# Schizosaccharomyces pombe sod2 (Superoxide dismutase [Mn], mitochondrial)

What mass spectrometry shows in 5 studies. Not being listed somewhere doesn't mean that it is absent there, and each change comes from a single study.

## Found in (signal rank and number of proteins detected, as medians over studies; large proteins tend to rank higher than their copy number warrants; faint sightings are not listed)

• cultured cells; rank 600 of 2400 (3 studies, 410 to 620)

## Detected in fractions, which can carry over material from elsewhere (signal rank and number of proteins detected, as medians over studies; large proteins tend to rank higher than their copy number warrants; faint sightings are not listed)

• cultured cells, culture medium; rank 150 of 2800 (1 study)

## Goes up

• Schizosaccharomyces pombe whole-cell lysates | phosphate-free medium for 4 h vs before starvation | 1.6×
• Schizosaccharomyces pombe whole-cell lysates | phosphate-free medium for 8 h vs before starvation | 2.7×
• Schizosaccharomyces pombe whole-cell lysates | phosphate-free medium for 12 h vs before starvation | 3.4×
• Schizosaccharomyces pombe whole-cell lysates | phosphate-free medium for 24 h vs before starvation | 5.8×

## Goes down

• culture medium of Schizosaccharomyces pombe cells grown in defined synthetic medium for 12 h | phosphate starvation for 12 h vs phosphate-replete medium | 4.1× (n=3)